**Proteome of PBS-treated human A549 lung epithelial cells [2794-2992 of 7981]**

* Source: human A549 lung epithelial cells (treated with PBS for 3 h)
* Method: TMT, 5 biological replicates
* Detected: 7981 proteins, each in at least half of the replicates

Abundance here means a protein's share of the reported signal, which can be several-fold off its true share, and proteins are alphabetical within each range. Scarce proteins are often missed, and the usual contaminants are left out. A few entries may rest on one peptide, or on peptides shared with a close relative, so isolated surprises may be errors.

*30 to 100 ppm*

* A2A2T2
* A3KFL3
* A5PL07
* A7E2A7
* A8K2S3
* ACYP1
* AJUBA
* AK1
* ALDH3B1
* ANAPC1
* AQR
* ARID2
* ARK2N
* ATF1
* ATF2
* ATL2
* ATPAF1
* B3KNJ1
* B3KP86
* B4DTG6
* BAG4
* BANP
* BBX
* BIRC2
* BPNT2
* BUB1B
* CACNA2D1
* CAMKK1
* CARM1
* CCS
* CDC37L1
* CDCA3
* CDH1
* CEP250
* CHCHD2
* CHURC1
* CIZ1
* COG2
* COMMD10
* CRTAP
* CUL4A
* CYB5R1
* CYB5R3
* D3DVC8
* DBI
* DCK
* DCP1A
* DPP9
* E2F4
* ELMO2
* EPB41
* ERGIC3
* EZH2
* F8VQS7
* FDX1
* FKBP2
* FKBP8
* FNDC3B
* FTL
* GEMIN4
* GFUS
* GGA2
* GINS2
* GLB1
* GPS2
* GSE1
* GSK3A
* GTF3C3
* H2AZ2
* HAUS1
* HDAC6
* HDHD5
* HECTD3
* HERC4
* HINT2
* HMGN1
* HRAS
* hsa:10424
* hsa:112724
* hsa:143888
* hsa:29072
* hsa:30833
* hsa:51181
* hsa:54936
* hsa:85377
* IFT27
* ITSN1
* JAK1
* KCTD9
* KMT2A
* KNSTRN
* LDLR
* LNPEP
* LRBA
* LYPLA1
* MAP2K1
* MAP2K3
* MBD2
* MBD3
* MFAP1
* MGST1
* MLKL
* MND1
* MPHOSPH6
* MRM1
* MRPL19
* MRPL22
* MRPL30
* MRPL9
* MRPS17
* MTG1
* MTX2
* MYO5A
* NCBP1
* NCBP2
* NIPSNAP2
* NLE1
* NOB1
* NOL10
* NOPCHAP1
* NSUN4
* NUP42
* NUP43
* OGFR
* OSGEP
* OSTF1
* OXSM
* PAIP2
* PARG
* PDCD2L
* PDE12
* PDS5B
* PFDN4
* PHACTR4
* PIH1D1
* POLE
* POLR1F
* PPM1A
* PPP1R21
* PRKAG1
* PSMF1
* PSPH
* QDPR
* RBM33
* RBM8A
* RHPN2
* RIPK1
* RPA2
* RPL7L1
* RSBN1L
* RTCA
* SAAL1
* SACM1L
* SCAF4
* SCAMP3
* SDAD1
* SETD1A
* SF3B5
* SIL1
* SIPA1L3
* SKA3
* SLC12A7
* SLC25A1
* SMC5
* SMN1
* SNU13
* SOX9
* SRSF6
* STOM
* STX12
* TBL2
* TGIF1
* TGS1
* TIAL1
* TIMM13
* TIPIN
* TLE1
* TMA16
* TMT1B
* TOM1L1
* TRAFD1
* TRIOBP
* TRMT2A
* TXLNG
* TXNRD2
* TYMS
* UBE3A
* UBLCP1
* UBQLN1
* UBQLN2
* UBXN7
* UIMC1
* UQCC2
* WDR11
* WDR18
* ZNF318
* ZNF326
* ZNF830
* ZNRD2